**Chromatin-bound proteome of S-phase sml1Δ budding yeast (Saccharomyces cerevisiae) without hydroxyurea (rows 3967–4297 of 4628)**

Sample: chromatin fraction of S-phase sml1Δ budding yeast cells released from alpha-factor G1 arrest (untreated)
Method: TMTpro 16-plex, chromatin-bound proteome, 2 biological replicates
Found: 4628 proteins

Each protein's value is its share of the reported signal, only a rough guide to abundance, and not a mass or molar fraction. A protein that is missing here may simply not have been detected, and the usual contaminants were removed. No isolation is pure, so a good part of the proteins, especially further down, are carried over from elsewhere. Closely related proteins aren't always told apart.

symbol	accession	protein	abundance (ppm)	known location
SCO2	P38072	Protein SCO2, mitochondrial	19	mitochondrion
ATG38	Q05789	PtdIns3K complex I subunit atg38	19	cytoplasm and preautophagosomal structure membrane
YJR142W	P47173	Uncharacterized protein YJR142W	19	
TY4B-J	P47024	Transposon Ty4-J Gag-Pol polyprotein	18	cytoplasm and nucleus
SHU2	P38957	Suppressor of hydroxyurea sensitivity protein 2	18	nucleus
TY1B-OL	Q12273	Transposon Ty1-OL Gag-Pol polyprotein	18	cytoplasm and nucleus
YDL129W	Q07555	Uncharacterized protein YDL129W	18	cytoplasm and nucleus
CNN1	P43618	Inner kinetochore subunit CNN1	18	nucleus and chromosome
ZIM17	P42844	Mitochondrial protein import protein ZIM17	18	mitochondrion
FYV8	P46949	Protein FYV8	18	
BIT61	P47041	Target of rapamycin complex 2 subunit BIT61	18	cell membrane and vacuole
SEN15	Q04675	tRNA-splicing endonuclease subunit SEN15	18	nucleus and endomembrane system
YLF2	P38746	Obg-like ATPase homolog	18	mitochondrion
MSW1	P04803	Tryptophan--tRNA ligase, mitochondrial	18	mitochondrion
STP2	P38704	Transcription factor STP2	18	cell membrane and nucleus
YBL055C	P34220	Deoxyribonuclease Tat-D	18	cytoplasm
ADE8	P04161	Phosphoribosylglycinamide formyltransferase	18	
PEX29	Q03370	Peroxisomal membrane protein PEX29	18	peroxisome
WTM2	Q12206	Transcriptional modulator WTM2	18	
VBA4	Q04602	Vacuolar basic amino acid transporter 4	18	vacuole
LST7	P53237	Protein LST7	18	
HNT2	P49775	Bis(5'-adenosyl)-triphosphatase	18	cytoplasm and nucleus
YDL177C	Q12257	IMPACT family member YDL177C	18	
CLB2	P24869	G2/mitotic-specific cyclin-2	18	
THI80	P35202	Thiamine pyrophosphokinase	18	
YNL208W	P40159	Uncharacterized protein YNL208W	18	mitochondrion
GPI14	P47088	GPI mannosyltransferase 1	18	endoplasmic reticulum
YLR460C	P54007	Uncharacterized protein YLR460C	18	
WIP1	Q2V2P8	Inner kinetochore subunit WIP1	18	nucleus and chromosome
VHS2	P40463	Protein VHS2	18	cytoplasm
WSS1	P38838	DNA-dependent metalloprotease WSS1	18	nucleus
RPL7B	Q12213	Large ribosomal subunit protein uL30B	18	cytoplasm
DLS1	P40366	Protein DLS1	18	nucleus
STE13	P33894	Dipeptidyl aminopeptidase A	18	vacuole
YPR147C	Q06522	Lipid droplet-associated triacylglycerol lipase	18	lipid droplet and membrane
YDR262W	Q12331	FAS1 domain-containing protein YDR262W	18	vacuole
PMT3	P47190	Dolichyl-phosphate-mannose--protein mannosyltransferase 3	18	endoplasmic reticulum
HSP150	P32478	Cell wall mannoprotein HSP150	18	secreted and cell wall
ATG8	P38182	Autophagy-related protein 8	18	cytoplasmic vesicle and cvt vesicle membrane
MRPL27	P36526	Large ribosomal subunit protein mL41	17	mitochondrion
ATG5	Q12380	Autophagy protein 5	17	preautophagosomal structure membrane
DAD1	Q12248	DASH complex subunit DAD1	17	nucleus and cytoplasm
GIC1	P38785	GTPase-interacting component 1	17	bud neck and bud tip
ALG13	P53178	UDP-N-acetylglucosamine transferase subunit ALG13	17	endoplasmic reticulum
ATG45	P40543	Autophagy receptor ATG45	17	cytoplasm and cytosol
LCL3	P53153	Probable endonuclease LCL3	17	mitochondrion and membrane
SSY5	P47002	SPS-sensor serine protease component SSY5	17	cell membrane
SPO7	P18410	Sporulation-specific protein SPO7	17	endoplasmic reticulum and nucleus
TDA10	P42938	Probable ATP-dependent kinase TDA10	17	cytoplasm and nucleus
NPY1	P53164	NAD-capped RNA hydrolase NPY1	17	peroxisome
PCL1	P24867	PHO85 cyclin-1	17	cytoplasm and nucleus
YBL029W	P38201	Uncharacterized protein YBL029W	17	
CSG2	P35206	Mannosyl phosphorylinositol ceramide synthase regulatory protein CSG2	17	endoplasmic reticulum
EMC3	P36039	ER membrane protein complex subunit 3	17	endoplasmic reticulum
YNR034W-A	Q3E841	Uncharacterized protein YNR034W-A	17	cytoplasm
CLN1	P20437	G1/S-specific cyclin CLN1	17	
SCM4	P32564	Protein SCM4	17	membrane
LDB18	Q07887	Protein LDB18	17	
ELC1	Q03071	Elongin-C	17	cytoplasm and nucleus
SUL1	P38359	Sulfate permease 1	17	membrane
XBP1	P40489	Transcriptional repressor XBP1	17	nucleus
TFB5	Q3E7C1	General transcription and DNA repair factor IIH subunit TFB5	17	nucleus
STB2	P46679	Protein STB2	17	
STE14	P32584	Protein-S-isoprenylcysteine O-methyltransferase	17	endoplasmic reticulum
RIF2	Q06208	Protein RIF2	17	nucleus and chromosome
PMT5	P52867	Dolichyl-phosphate-mannose--protein mannosyltransferase 5	17	endoplasmic reticulum
GRX6	Q12438	Monothiol glutaredoxin-6	17	vacuole
HAP4	P14064	Transcriptional activator HAP4	17	nucleus
YEA6	P39953	Mitochondrial nicotinamide adenine dinucleotide transporter 2	17	mitochondrion
RSF1	Q05043	Respiration factor 1	17	cytoplasm and nucleus
RMR1	P53060	Reduced meiotic recombination protein 1	17	cytoplasm and nucleus
ERV1	P27882	Mitochondrial FAD-linked sulfhydryl oxidase ERV1	17	mitochondrion
PEX10	Q05568	Peroxisome biogenesis factor 10	17	peroxisome
GRX8	Q05926	Glutaredoxin-8	17	cytoplasm
NQM1	P53228	Transaldolase NQM1	17	
YCL012C	Q8J0M4	UPF0357 protein YCL012C	17	
LSM5	P40089	LSM complex subunit LSM5	17	nucleus and nucleolus
TCA17	P32613	TRAPP-associated protein TCA17	16	Golgi
FAR7	P43592	Factor arrest protein 7	16	
URH1	Q04179	Uridine nucleosidase	16	cytoplasm and nucleus
TKL2	P33315	Transketolase 2	16	
AQR1	P53943	Probable transporter AQR1	16	membrane
ERF2	Q06551	Palmitoyltransferase ERF2	16	endoplasmic reticulum
VPS75	P53853	Vacuolar protein sorting-associated protein 75	16	nucleus
NNK1	P36003	Nitrogen network kinase 1	16	cytoplasm
CTH1	P47976	mRNA decay factor CTH1	16	
PUT1	P09368	Proline dehydrogenase, mitochondrial	16	mitochondrion
DAL80	P26343	Nitrogen regulatory protein DAL80	16	nucleus
ARG80	P07249	Arginine metabolism regulation protein I	16	nucleus
MOB1	P40484	DBF2 kinase activator protein MOB1	16	cytoplasm and nucleus
RAD14	P28519	DNA repair protein RAD14	16	nucleus
AKR2	Q12013	Probable palmitoyltransferase AKR2	16	membrane
FPR2	P32472	Peptidyl-prolyl cis-trans isomerase FPR2	16	endoplasmic reticulum
AI4	P03878	Intron-encoded DNA endonuclease aI4	16	mitochondrion
ADK2	P26364	GTP:AMP phosphotransferase, mitochondrial	16	mitochondrion
SOD1	P00445	Superoxide dismutase [Cu-Zn]	16	cytoplasm and mitochondrion
PAC11	P40960	WD repeat-containing protein PAC11	16	cytoplasm and cytoskeleton
YNL011C	P53980	Uncharacterized protein YNL011C	15	
MRPL20	P22354	Large ribosomal subunit protein mL58	15	mitochondrion
PEX31	P53203	Peroxisomal membrane protein PEX31	15	peroxisome
YPR098C	Q06089	Uncharacterized mitochondrial outer membrane protein YPR098C	15	mitochondrion
TY2B-B	Q12491	Transposon Ty2-B Gag-Pol polyprotein	15	cytoplasm and nucleus
APP1	P53933	Phosphatidate phosphatase APP1	15	cytoplasm and cytoskeleton
YPS1	P32329	Aspartic proteinase 3	15	cell membrane
UBC6	P33296	Ubiquitin-conjugating enzyme E2 6	15	endoplasmic reticulum
FMP30	Q02883	N-acyl-phosphatidylethanolamine-hydrolyzing phospholipase D, mitochondrial	15	mitochondrion
CWC25	P53854	Pre-mRNA-splicing factor CWC25	15	nucleus
MRL1	Q06815	Mannose 6-phosphate receptor-like protein 1	15	Golgi and endosome membrane
NAT3	Q06504	N-terminal acetyltransferase B complex catalytic subunit NAT3	15	cytoplasm
FAU1	P40099	5-formyltetrahydrofolate cyclo-ligase	15	mitochondrion
DSE4	P53753	Glucan endo-1,3-beta-D-glucosidase 1	15	secreted and cell wall
MTM1	P53320	Mitochondrial carrier protein MTM1	15	mitochondrion
RIM13	Q03792	Calpain-like protease 1	15	
MUB1	Q03162	MYND-type zinc finger protein MUB1	15	cytoplasm
PIN4	P34217	RNA-binding protein PIN4	15	cytoplasm
ARN2	P38724	Siderophore iron transporter ARN2	15	endosome membrane
TY2B-OR1	Q12113	Transposon Ty2-OR1 Gag-Pol polyprotein	15	cytoplasm and nucleus
VPS70	P47161	Vacuolar protein sorting-associated protein 70	15	membrane
YGL242C	P53066	Ankyrin repeat-containing protein YGL242C	15	
FAD1	P38913	Flavin adenine dinucleotide synthase	15	cytoplasm
HST3	P53687	NAD-dependent histone deacetylase HST3	15	cytoplasm and nucleus
YPR084W	Q06821	Uncharacterized protein YPR084W	15	
IRC6	P43615	Increased recombination centers protein 6	15	
PGA2	P53903	Processing of GAS1 and ALP protein 2	15	endoplasmic reticulum and nucleus
RSM19	P53733	Small ribosomal subunit protein uS19m	15	mitochondrion
RFT1	P38206	Man(5)GlcNAc(2)-PP-dolichol translocation protein RFT1	15	endoplasmic reticulum
KEI1	Q06346	Inositol phosphorylceramide synthase regulatory subunit KEI1	15	Golgi
TMA17	Q12513	Translation machinery-associated protein 17	15	cytoplasm and nucleus
PRM5	P40476	Pheromone-regulated membrane protein 5	15	membrane
YPL109C	Q02981	ABC1 family protein YPL109C, mitochondrial	15	mitochondrion
PKP1	P40530	[Pyruvate dehydrogenase (acetyl-transferring)] kinase 1, mitochondrial	15	mitochondrion
PET191	Q02772	Mitochondrial protein PET191	15	mitochondrion
CDD1	Q06549	Cytidine deaminase	15	
LRE1	P25579	Laminarase-resistance protein LRE1	15	
EMP65	P40085	Endoplasmic reticulum membrane protein 65	15	endoplasmic reticulum and mitochondrion
YNL190W	P53872	Hydrophilin YNL190W	14	secreted and cell wall
VAM7	P32912	Vacuolar morphogenesis protein 7	14	vacuole
RRG7	Q08774	Required for respiratory growth protein 7, mitochondrial	14	mitochondrion
ECM14	P38836	Inactive metallocarboxypeptidase ECM14	14	vacuole and secreted
NGK1	Q06204	N-acetylglucosamine kinase	14	
RPP1B	P10622	Large ribosomal subunit protein P1B	14	cytoplasm
YPT32	P51996	GTP-binding protein YPT32/YPT11	14	Golgi
FMO1	P38866	Thiol-specific monooxygenase	14	
YJR056C	P47115	Uncharacterized protein YJR056C	14	
TOS1	P38288	Probable circularly permuted 1,3-beta-glucanase TOS1	14	secreted and cell wall
YNL320W	P42840	Uncharacterized membrane protein YNL320W	14	mitochondrion
EMP46	Q12396	Protein EMP46	14	Golgi and endoplasmic reticulum
TOS2	P50078	Protein TOS2	14	cell membrane and bud membrane
VMR1	P38735	ABC transporter ATP-binding protein/permease VMR1	14	vacuole
EMC10	Q12025	Endoplasmic reticulum membrane protein complex subunit 10	14	endoplasmic reticulum
ELM1	P32801	Serine/threonine-protein kinase ELM1	14	
ADH2	P00331	Alcohol dehydrogenase 2	14	cytoplasm
RRD1	P40454	Serine/threonine-protein phosphatase 2A activator 1	14	cytoplasm and nucleus
AMN1	P38285	Antagonist of mitotic exit network protein 1	14	cytoplasm and nucleus
APN2	P38207	DNA-(apurinic or apyrimidinic site) endonuclease 2	14	nucleus
ATX1	P38636	Copper chaperone ATX1	14	cytoplasm
AAD4	Q07747	Probable aryl-alcohol dehydrogenase AAD4	14	
PFD1	P46988	Prefoldin subunit 1	14	cytoplasm
RPL22B	P56628	Large ribosomal subunit protein eL22B	14	cytoplasm
SAY1	P53324	Steryl acetyl hydrolase 1	14	endoplasmic reticulum
CUS2	P53830	Cold sensitive U2 snRNA suppressor 2	14	
UBC8	P28263	Ubiquitin-conjugating enzyme E2-24 kDa	14	cytoplasm
PSR2	Q07949	Probable phosphatase PSR2	14	cell membrane
ASK1	P35734	DASH complex subunit ASK1	14	nucleus and cytoplasm
PET111	P08468	Protein PET111, mitochondrial	14	mitochondrion
ICS2	P38284	Increased copper sensitivity protein 2	14	
BAR1	P12630	Barrierpepsin	14	secreted
YJL070C	P40361	Inactive deaminase YJL070C	14	
ROG1	P53118	Putative lipase ROG1	14	
GPX2	P38143	Glutathione peroxidase-like peroxiredoxin 2	14	cytoplasm and nucleus
PFA4	Q12006	Palmitoyltransferase PFA4	14	endoplasmic reticulum
MRX6	P48564	MIOREX complex component 6	14	mitochondrion
YFR016C	P43597	Uncharacterized protein YFR016C	14	
SDH5	Q08230	Succinate dehydrogenase assembly factor 2, mitochondrial	14	mitochondrion
PXP1	P39994	2-hydroxyacyl-CoA lyase	14	cytoplasm and peroxisome
YBL086C	P38177	Uncharacterized protein YBL086C	14	
LIN1	P38852	Protein LIN1	13	nucleus
YNR066C	P53752	Uncharacterized membrane glycoprotein YNR066C	13	membrane
ATG21	Q02887	Autophagy-related protein 21	13	cytoplasm and vacuole
HXT6	P39003	High-affinity hexose transporter HXT6	13	membrane
YNL046W	P53956	Uncharacterized endoplasmic reticulum membrane protein YNL046W	13	endoplasmic reticulum
HNT3	Q08702	Aprataxin-like protein	13	nucleus and cytoplasm
IKI1	P38874	Elongator complex protein 5	13	cytoplasm and nucleus
TSC3	Q3E790	Serine palmitoyltransferase-regulating protein TSC3	13	endoplasmic reticulum
ZRG17	P53735	Protein ZRG17	13	endoplasmic reticulum
ZDS1	P50111	Protein ZDS1	13	cytoplasm
YBL081W	P38180	Uncharacterized protein YBL081W	13	
PAM17	P36147	Presequence translocated-associated motor subunit PAM17, mitochondrial	13	mitochondrion
SDH6	Q3E785	Succinate dehydrogenase assembly factor 1, mitochondrial	13	mitochondrion
TY2A-B	Q12260	Transposon Ty2-B Gag polyprotein	13	cytoplasm
SPS19	P32573	Peroxisomal 2,4-dienoyl-CoA reductase SPS19 [(3E)-enoyl-CoA-producing]	13	peroxisome
MSS1	P32559	tRNA modification GTPase MSS1, mitochondrial	13	mitochondrion
CIA1	Q05583	Cytosolic iron-sulfur protein assembly protein 1	13	cytoplasm and nucleus
MPP6	P53725	M-phase phosphoprotein 6 homolog	13	nucleus
TDA2	P40045	Topoisomerase I damage affected protein 2	13	cytoplasm and cell projection
USB1	Q12208	U6 snRNA phosphodiesterase 1	13	nucleus and mitochondrion
FZF1	P32805	Zinc finger protein FZF1	13	nucleus
SEN2	P16658	tRNA-splicing endonuclease subunit SEN2	13	nucleus and endomembrane system
TRM112	P53738	Multifunctional methyltransferase subunit TRM112	13	cytoplasm and nucleus
MRP49	P32388	Large ribosomal subunit protein mL61	13	mitochondrion
HRT1	Q08273	RING-box protein HRT1	13	cytoplasm and nucleus
MRX3	P38172	MIOREX complex component 3	13	mitochondrion
SNU23	Q12368	23 kDa U4/U6.U5 small nuclear ribonucleoprotein component	13	nucleus
YKL069W	P36088	Free methionine-R-sulfoxide reductase	13	cytoplasm and nucleus
MRX7	P53869	MIOREX complex component 7	13	mitochondrion
YBR197C	P38306	Uncharacterized protein YBR197C	13	
DIB1	Q06819	Spliceosomal protein DIB1	13	nucleus
AVO2	Q04749	Target of rapamycin complex 2 subunit AVO2	13	cell membrane and vacuole
ECI1	Q05871	3,2-trans-enoyl-CoA isomerase	13	peroxisome
COX10	P21592	Protoheme IX farnesyltransferase, mitochondrial	13	mitochondrion
THI3	Q07471	Thiamine metabolism regulatory protein THI3	13	nucleus
YOR097C	Q12274	Uncharacterized protein YOR097C	12	membrane
SGF11	Q03067	SAGA complex subunit SGF11	12	nucleus
ANT1	Q06497	Peroxisomal adenine nucleotide transporter 1	12	peroxisome
YLR049C	Q12110	Uncharacterized protein YLR049C	12	
TRS31	Q03337	Trafficking protein particle complex subunit 31	12	Golgi and endoplasmic reticulum
MDM30	Q05930	Mitochondrial distribution and morphology protein 30	12	cytoplasm and mitochondrion
BUD32	P53323	EKC/KEOPS complex subunit BUD32	12	cytoplasm and nucleus
CWC15	Q03772	Pre-mRNA-splicing factor CWC15	12	nucleus
MAK31	P23059	N-alpha-acetyltransferase 38, NatC auxiliary subunit	12	
RNH203	Q12338	Ribonuclease H2 subunit C	12	cytoplasm and nucleus
TDA11	P38854	Topoisomerase I damage affected protein 11	12	cytoplasm
YPT11	P48559	GTP-binding protein YPT11	12	endoplasmic reticulum and bud tip
RGD3	P38870	Rho-GTPase-activating protein RGD3	12	cytoplasmic vesicle membrane and cell membrane
NIT1	P40447	Putative nitrilase-like protein NIT1	12	
GEP4	P38812	Phosphatidylglycerophosphatase GEP4, mitochondrial	12	mitochondrion
LSM8	P47093	LSM2-LSM8 complex subunit LSM8	12	nucleus and cytoplasm
TAZ1	Q06510	Tafazzin	12	mitochondrion
MEC3	Q02574	DNA damage checkpoint control protein MEC3	12	nucleus
EXO5	P38289	Exonuclease V, mitochondrial	12	mitochondrion
MDM36	Q06820	Mitochondrial distribution and morphology protein 36	12	
VOA1	P53262	V0 assembly protein 1	12	vacuole and endoplasmic reticulum
FUN14	P18411	Protein FUN14	12	membrane
TIM9	O74700	Mitochondrial import inner membrane translocase subunit TIM9	12	mitochondrion
BI4	P03879	Intron-encoded RNA maturase bI4	12	mitochondrion
VTH1	P40438	VPS10 homolog 1	12	Golgi and endosome membrane
MOG1	P47123	Nuclear import protein MOG1	12	nucleus
YPR114W	Q06107	Uncharacterized TLC domain-containing protein YPR114W	12	endoplasmic reticulum
ECL1	P48235	Extender of the chronological lifespan protein 1	12	
BRL1	P38770	Nucleus export protein BRL1	12	nucleus
PPE1	P38796	Protein phosphatase methylesterase 1	12	
BOR1	P53838	Boron transporter 1	12	cell membrane and vacuole
SHE1	P38200	Mitotic spindle-associated protein SHE1	12	cytoplasm and cytoskeleton
SUT2	Q12286	Sterol uptake protein 2	12	nucleus
CIS3	P47001	Cell wall mannoprotein CIS3	12	secreted and cell wall
MFB1	Q04922	Mitochondrial F-box protein MFB1	12	mitochondrion
UBC12	P52491	NEDD8-conjugating enzyme UBC12	12	
RAD28	Q12021	Radiation-sensitive protein 28	11	nucleus
YMR084W	A2P2R3	Putative glutamine--fructose-6-phosphate aminotransferase [isomerizing]	11	
EDC1	P53080	Enhancer of mRNA-decapping protein 1	11	cytoplasm
SND1	Q04007	SRP-independent targeting protein 1	11	cytoplasm
YGR168C	P53293	Uncharacterized protein YGR168C	11	membrane
DAL2	P25335	Allantoicase	11	
YGL176C	P46945	Uncharacterized protein YGL176C	11	
YDR381C-A	Q3E6R5	Uncharacterized mitochondrial outer membrane protein YDR381C-A	11	mitochondrion
FTH1	P38310	Iron transporter FTH1	11	vacuole
POA1	P38218	ADP-ribose 1''-phosphate phosphatase	11	
YMR087W	Q04299	Probable ADP-ribose 1''-phosphate phosphatase YML087W	11	
CWC24	P53769	Pre-mRNA-splicing factor CWC24	11	nucleus
TUL1	P36096	Transmembrane E3 ubiquitin-protein ligase 1	11	Golgi
GEP5	Q12393	Genetic interactor of prohibitin 5, mitochondrial	11	mitochondrion
MRPS12	P53732	Small ribosomal subunit protein uS12m	11	mitochondrion
YPR145C-A	Q2V2P0	Uncharacterized protein YPR145C-A	11	
TVP18	Q04767	Golgi apparatus membrane protein TVP18	11	Golgi
GTF1	P53260	Glutamyl-tRNA(Gln) amidotransferase subunit F, mitochondrial	11	mitochondrion
YLR152C	P54072	Uncharacterized transporter YLR152C	11	membrane
TPO5	P36029	Polyamine transporter TPO5	11	Golgi
YEF1	P32622	ATP-NADH kinase YEF1	11	
TRS20	P38334	Trafficking protein particle complex subunit 20	11	Golgi and endoplasmic reticulum
OST6	Q03723	Dolichyl-diphosphooligosaccharide--protein glycosyltransferase subunit OST6	11	endoplasmic reticulum
HSP12	P22943	12 kDa heat shock protein	11	
GLO4	Q12320	Hydroxyacylglutathione hydrolase, mitochondrial	11	mitochondrion
LSB6	P42951	Phosphatidylinositol 4-kinase LSB6	11	cell membrane and vacuole
FYV4	P38783	Small ribosomal subunit protein mS41	11	mitochondrion
ADH4	P10127	Alcohol dehydrogenase 4	11	mitochondrion
RGL1	Q12194	RHO1 GEF localizing protein 1	11	
RTS2	P40962	Zinc finger protein RTS2	11	nucleus
TPP1	Q03796	Polynucleotide 3'-phosphatase	11	nucleus
YDR286C	Q05530	Glutaredoxin-like protein YDR286C	11	
DMC1	P25453	Meiotic recombination protein DMC1	11	nucleus
YKL023C-A	Q2V2P3	Uncharacterized protein YKL023C-A	11	membrane
YER010C	P40011	4-hydroxy-4-methyl-2-oxoglutarate aldolase	11	
SGO1	Q08490	Shugoshin	11	chromosome and centromere
FSH2	Q05015	Family of serine hydrolases 2	11	cytoplasm
CTF8	P38877	Chromosome transmission fidelity protein 8	11	nucleus
PDR15	Q04182	ATP-dependent permease PDR15	11	membrane
YOR338W	Q99326	SWIRM domain-containing protein YOR338W	11	
RPN13	O13563	26S proteasome regulatory subunit RPN13	11	cytoplasm and nucleus
PCI8	P40512	Cop9 signalosome complex subunit 11	11	cytoplasm and nucleus
GIM4	P40005	Prefoldin subunit 2	11	cytoplasm
RAD6	P06104	Ubiquitin-conjugating enzyme E2 2	11	cytoplasm and nucleus
PGS1	P25578	CDP-diacylglycerol--glycerol-3-phosphate 3-phosphatidyltransferase	11	mitochondrion
LIP1	Q03579	Ceramide synthase subunit LIP1	11	endoplasmic reticulum
RNY1	Q02933	Ribonuclease T2-like	11	vacuole and cytoplasm
COS7	Q07788	Protein COS7	11	membrane
YMR114C	Q04471	Abasic site processing protein YMR114C	11	chromosome
GPI1	P53306	Phosphatidylinositol N-acetylglucosaminyltransferase subunit GPI1	11	membrane
GTT3	P39996	Glutathione transferase 3	11	nucleus
CPT1	P17898	Cholinephosphotransferase 1	10	microsome membrane and endoplasmic reticulum
YDL085C-A	Q3E7B7	SERF-like protein YDL085C-A	10	cytoplasm and nucleus
YDL157C	Q12082	Uncharacterized protein YDL157C, mitochondrial	10	mitochondrion
MIC10	Q96VH5	MICOS complex subunit MIC10	10	mitochondrion
YIP4	P53093	Protein YIP4	10	Golgi
DCG1	P32460	Protein DCG1	10	
TPO2	P53283	Polyamine transporter 2	10	cell membrane
YNL234W	P53857	Uncharacterized globin-like protein YNL234W	10	
VMA9	Q3E7B6	V-type proton ATPase subunit e	10	vacuole
URA10	P30402	Orotate phosphoribosyltransferase 2	10	
TY1A-MR1	Q04215	Transposon Ty1-MR1 Gag polyprotein	10	cytoplasm
YUH1	P35127	Ubiquitin carboxyl-terminal hydrolase YUH1	10	
COX9	P07255	Cytochrome c oxidase subunit 9, mitochondrial	10	mitochondrion
GPI11	Q06636	Glycosylphosphatidylinositol anchor biosynthesis protein 11	10	endoplasmic reticulum
AVT1	P47082	Vacuolar amino acid transporter 1	10	vacuole
RTN2	Q12443	Reticulon-like protein 2	10	endoplasmic reticulum
COS10	P52924	Protein COS10	10	membrane
MOH1	P38191	Protein yippee-like MOH1	10	
MEF2	P39677	Ribosome-releasing factor 2, mitochondrial	10	mitochondrion
VRP1	P37370	Verprolin	10	cytoplasm and cytoskeleton
MMS21	P38632	E3 SUMO-protein ligase MMS21	10	nucleus and cytoplasm
AIM41	Q12032	Altered inheritance of mitochondria protein 41, mitochondrial	10	mitochondrion
OCA1	P50946	Putative tyrosine-protein phosphatase OCA1	10	cytoplasm
MKS1	P34072	Negative regulator of RAS-cAMP pathway	10	nucleus
OSW7	P43611	Outer spore wall protein 7	10	
GPI15	P53961	Phosphatidylinositol N-acetylglucosaminyltransferase subunit GPI15	10	membrane
PCL10	P53124	PHO85 cyclin-10	9.9	cytoplasm
DLT1	Q04216	Defect at low temperature protein 1	9.9	membrane
INA22	P40576	Inner membrane assembly complex subunit 22	9.9	mitochondrion
YSF3	P0C074	RDS3 complex subunit 10	9.9	nucleus
YIP5	P53108	Protein YIP5	9.9	membrane
YDL183C	P48569	Uncharacterized protein YDL183C	9.8	
SPO1	P53541	Putative meiotic phospholipase SPO1	9.8	endoplasmic reticulum and nucleus